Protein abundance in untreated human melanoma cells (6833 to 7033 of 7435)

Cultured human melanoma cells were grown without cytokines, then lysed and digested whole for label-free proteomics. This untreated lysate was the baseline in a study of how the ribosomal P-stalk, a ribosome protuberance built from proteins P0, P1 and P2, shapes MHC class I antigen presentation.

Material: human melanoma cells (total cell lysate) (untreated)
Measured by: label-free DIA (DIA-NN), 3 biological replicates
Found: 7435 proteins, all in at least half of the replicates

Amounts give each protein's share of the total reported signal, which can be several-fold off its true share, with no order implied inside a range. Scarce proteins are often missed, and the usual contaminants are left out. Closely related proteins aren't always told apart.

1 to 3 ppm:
gene_name	description
AASDH	Beta-alanine-activating enzyme
ABHD13	Protein ABHD13
ACP3	Prostatic acid phosphatase
ACSF3	Malonate--CoA ligase ACSF3, mitochondrial
ADGRL1	Adhesion G protein-coupled receptor L1
AGAP1	Arf-GAP with GTPase, ANK repeat and PH domain-containing protein 1
ANAPC11	Anaphase-promoting complex subunit 11
ARAP2	Arf-GAP with Rho-GAP domain, ANK repeat and PH domain-containing protein 2
ARHGAP23	Rho GTPase-activating protein 23
ASNSD1	Asparagine synthetase domain-containing protein 1
ASXL1	Polycomb group protein ASXL1
ATP5PF	ATP synthase peripheral stalk subunit F6, mitochondrial
ATP7B	Copper-transporting ATPase 2
BICRA	BRD4-interacting chromatin-remodeling complex-associated protein
BIN3	Bridging integrator 3
BTBD9	BTB/POZ domain-containing protein 9
C19orf47	Uncharacterized protein C19orf47
C1S	Complement C1s subcomponent
CACTIN	Splicing factor Cactin
CADM1	Cell adhesion molecule 1
CAV2	Caveolin-2
CCDC106	Coiled-coil domain-containing protein 106
CCDC59	Thyroid transcription factor 1-associated protein 26
CDK5RAP1	Mitochondrial tRNA methylthiotransferase CDK5RAP1
CDKN1B	Cyclin-dependent kinase inhibitor 1B
CENPK	Centromere protein K
CEP170B	Centrosomal protein of 170 kDa protein B
CEP192	Centrosomal protein of 192 kDa
CEP20	Centrosomal protein 20
CFAP157	Cilia- and flagella-associated protein 157
CGREF1	Cell growth regulator with EF hand domain protein 1
CHST10	Carbohydrate sulfotransferase 10
CLEC3B	Tetranectin
CLU	Clusterin
COA5	Cytochrome c oxidase assembly factor 5
COL15A1	Collagen alpha-1(XV) chain
CRY1	Cryptochrome-1
CTDNEP1	CTD nuclear envelope phosphatase 1
CTNNBIP1	Beta-catenin-interacting protein 1
DECR2	Peroxisomal 2,4-dienoyl-CoA reductase [(3E)-enoyl-CoA-producing]
DENND4B	DENN domain-containing protein 4B
DENND5A	DENN domain-containing protein 5A
DLGAP5	Disks large-associated protein 5
DMAC2L	ATP synthase subunit s, mitochondrial
DMD	Dystrophin
DONSON	Protein downstream neighbor of Son
EMSY	BRCA2-interacting transcriptional repressor EMSY
EURL	Protein EURL homolog
FAM50B	Protein FAM50B
FANCL	E3 ubiquitin-protein ligase FANCL
FRA10AC1	Protein FRA10AC1
FRAS1	Extracellular matrix organizing protein FRAS1
GAB1	GRB2-associated-binding protein 1
GATAD1	GATA zinc finger domain-containing protein 1
GJC1	Gap junction gamma-1 protein
GK	Glycerol kinase
GPBP1L1	Vasculin-like protein 1
GRAMD2B	GRAM domain-containing protein 2B
GRAMD4	GRAM domain-containing protein 4
GTPBP3	5-taurinomethyluridine-[tRNA] synthase subunit GTPB3, mitochondrial
GTPBP6	Putative GTP-binding protein 6
GTSE1	G2 and S phase-expressed protein 1
H2AC20/H2AC18	Histone H2A type 2-C
HBEGF	Proheparin-binding EGF-like growth factor
IFT20	Intraflagellar transport protein 20 homolog
IL1RAPL1	Interleukin-1 receptor accessory protein-like 1
IL27RA	Interleukin-27 receptor subunit alpha
IMP3	U3 small nucleolar ribonucleoprotein protein IMP3
IRF5	Interferon regulatory factor 5
ISG20	Interferon-stimulated gene 20 kDa protein
JARID2	Protein Jumonji
JMJD1C	Probable JmjC domain-containing histone demethylation protein 2C
JMY	Junction-mediating and -regulatory protein
KCTD2	BTB/POZ domain-containing protein KCTD2
KDELR2	ER lumen protein-retaining receptor 2
KHNYN	Protein KHNYN
KIAA1671	Uncharacterized protein KIAA1671
KLHL18	Kelch-like protein 18
KLHL36	Kelch-like protein 36
KLHL7	Kelch-like protein 7
KMT2A	Histone-lysine N-methyltransferase 2A
KNSTRN	Small kinetochore-associated protein
LCT	Lactase/phlorizin hydrolase
LMBR1	Limb region 1 protein homolog
LRRC42	Leucine-rich repeat-containing protein 42
MAP2K5	Dual specificity mitogen-activated protein kinase kinase 5
MED19	Mediator of RNA polymerase II transcription subunit 19
MFAP3	Microfibril-associated glycoprotein 3
MFN2	Mitofusin-2
MGAT1	Alpha-1,3-mannosyl-glycoprotein 2-beta-N-acetylglucosaminyltransferase
MGLL	Monoglyceride lipase
MINDY2	Ubiquitin carboxyl-terminal hydrolase MINDY-2
MITD1	MIT domain-containing protein 1
MRM1	rRNA methyltransferase 1, mitochondrial
MRPL16	Large ribosomal subunit protein uL16m
MRPL55	Large ribosomal subunit protein mL55
MRPL57	Large ribosomal subunit protein mL63
MSANTD2	Myb/SANT-like DNA-binding domain-containing protein 2
MTERF4	Transcription termination factor 4, mitochondrial
MTX2	Metaxin-2
MTX3	Metaxin-3
MZT2A	Mitotic-spindle organizing protein 2A
NAV3	Neuron navigator 3
NDUFA12	NADH dehydrogenase [ubiquinone] 1 alpha subcomplex subunit 12
NIN	Ninein
NR2C2AP	Nuclear receptor 2C2-associated protein
NRIP1	Nuclear receptor-interacting protein 1
NSMCE2	E3 SUMO-protein ligase NSE2
NSUN3	tRNA (cytosine(34)-C(5))-methyltransferase, mitochondrial
NUP42	Nucleoporin NUP42
OSMR	Oncostatin-M-specific receptor subunit beta
PAAT	ATPase PAAT
PANX1	Pannexin-1
PARD6B	Partitioning defective 6 homolog beta
PCGF3	Polycomb group RING finger protein 3
PDE8A	High affinity cAMP-specific and IBMX-insensitive 3',5'-cyclic phosphodiesterase 8A
PDLIM3	PDZ and LIM domain protein 3
PGM2L1	Glucose 1,6-bisphosphate synthase
PHC1	Polyhomeotic-like protein 1
PHLDB3	Pleckstrin homology-like domain family B member 3
PI15	Peptidase inhibitor 15
PIGW	Glucosaminyl-phosphatidylinositol-acyltransferase PIGW
PJA2	E3 ubiquitin-protein ligase Praja-2
PLAUR	Urokinase plasminogen activator surface receptor
PLCB1	1-phosphatidylinositol 4,5-bisphosphate phosphodiesterase beta-1
PLEKHH3	Pleckstrin homology domain-containing family H member 3
PNPLA4	Patatin-like phospholipase domain-containing protein 4
PNPLA8	Calcium-independent phospholipase A2-gamma
POMGNT2	Protein O-linked-mannose beta-1,4-N-acetylglucosaminyltransferase 2
PRDM2	PR domain zinc finger protein 2
PREX1	Phosphatidylinositol 3,4,5-trisphosphate-dependent Rac exchanger 1 protein
PXDC1	PX domain-containing protein 1
RALGAPA1	Ral GTPase-activating protein subunit alpha-1
RBM15B	Putative RNA-binding protein 15B
RDH10	Retinol dehydrogenase 10
RFXANK	DNA-binding protein RFXANK
RGPD1/RGPD2	RANBP2-like and GRIP domain-containing protein 1
RHOBTB2	Rho-related BTB domain-containing protein 2
RHOBTB3	Rho-related BTB domain-containing protein 3
RPS19BP1	Active regulator of SIRT1
RTN4RL2	Reticulon-4 receptor-like 2
SAP30L	Histone deacetylase complex subunit SAP30L
SCD5	Stearoyl-CoA desaturase 5
SDHAF1	Succinate dehydrogenase assembly factor 1, mitochondrial
SERGEF	Secretion-regulating guanine nucleotide exchange factor
SKA3	Spindle and kinetochore-associated protein 3
SKI	Ski oncogene
SLC38A9	Neutral amino acid transporter 9
SLC5A6	Sodium-dependent multivitamin transporter
SLITRK2	SLIT and NTRK-like protein 2
SMYD2	N-lysine methyltransferase SMYD2
SNAPC5	snRNA-activating protein complex subunit 5
SNX13	Sorting nexin-13
SNX14	Sorting nexin-14
SNX33	Sorting nexin-33
SPOUT1	28S rRNA (uridine-N(3))-methyltransferase
SPPL3	Signal peptide peptidase-like 3
SRR	Serine racemase
SS18L1	Calcium-responsive transactivator
SSR3	Translocon-associated protein subunit gamma
ST3GAL5	Lactosylceramide alpha-2,3-sialyltransferase
STAG3	Cohesin subunit SA-3
STON1	Stonin-1
SUPT3H	Transcription initiation protein SPT3 homolog
SYNE1	Nesprin-1
SYT11	Synaptotagmin-11
TAF15	TATA-binding protein-associated factor 2N
TANGO2	Transport and Golgi organization protein 2 homolog
TCF12	Transcription factor 12
TCF20	Transcription factor 20
TDRKH	Tudor and KH domain-containing protein
TICAM1	TIR domain-containing adapter molecule 1
TMBIM6	Bax inhibitor 1
TMEM101	Transmembrane protein 101
TRIM36	E3 ubiquitin-protein ligase TRIM36
TRMT10A	tRNA methyltransferase 10 homolog A
TSPYL2	Testis-specific Y-encoded-like protein 2
TXNDC11	Thioredoxin domain-containing protein 11
TYSND1	Peroxisomal leader peptide-processing protease
USP12	Ubiquitin carboxyl-terminal hydrolase 12
USP20	Ubiquitin carboxyl-terminal hydrolase 20
VANGL2	Vang-like protein 2
VCAN	Versican core protein
VCPKMT	Protein N-lysine methyltransferase METTL21D
WDR76	WD repeat-containing protein 76
WDR89	WD repeat-containing protein 89
WIPF1	WAS/WASL-interacting protein family member 1
WIPF3	WAS/WASL-interacting protein family member 3
XIRP1	Xin actin-binding repeat-containing protein 1
XYLT2	Xylosyltransferase 2
YAE1	Protein YAE1 homolog
YAF2	YY1-associated factor 2
ZBTB11	Zinc finger and BTB domain-containing protein 11
ZBTB38	Zinc finger and BTB domain-containing protein 38
ZBTB5	Zinc finger and BTB domain-containing protein 5
ZBTB7B	Zinc finger and BTB domain-containing protein 7B
ZFAND5	AN1-type zinc finger protein 5
ZMYM1	Zinc finger MYM-type protein 1
ZNF140	Zinc finger protein 140
ZNF8	Zinc finger protein 8
ZRSR2	U2 small nuclear ribonucleoprotein auxiliary factor 35 kDa subunit-related protein 2